## PP_4950 – Metalloprotease TldD/E C-terminal domain-containing protein in Pseudomonas putida [Q88D77]

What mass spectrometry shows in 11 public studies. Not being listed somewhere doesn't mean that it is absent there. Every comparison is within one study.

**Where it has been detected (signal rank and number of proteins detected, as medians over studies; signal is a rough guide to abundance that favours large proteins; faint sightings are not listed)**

  cultured cells; rank 910 of 2000 (11 studies, middle half 890 to 1100)

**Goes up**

  Pseudomonas putida KT2440 cells; 50 uM PQQ vs DMSO, start-phase culture: 1.5x (n=4)

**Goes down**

  Pseudomonas putida KT2440 strain HGL0496 cultured in M9 glucose medium; isoprenol vs no isoprenol: 1.6x (n=3)
  Pseudomonas putida KT2440 strain HGL0500 cultured in M9 glucose medium; isoprenol vs no isoprenol: 1.8x (n=3)
  Pseudomonas putida KT2440 strain HGL0640 cultured in M9 glucose medium; isoprenol vs no isoprenol: 1.8x (n=3)
  Pseudomonas putida KT2440 wild-type cells carrying plasmid pTE518; 1 g/L isoprenol vs glucose: 4.4x (n=2)
  Pseudomonas putida KT2440 CRISPRi strains engineered for isoprenol production; CRISPRi PP_0812+PP_0813 vs control strain: 1.6x (n=3)
  genome-reduced Pseudomonas putida KT2440 SEM1.4 cells grown on acetate minimal medium; gacA E197K and fabB L77P double mutant vs parental strain, both grown in 100 mM acetate: 1.5x (n=4)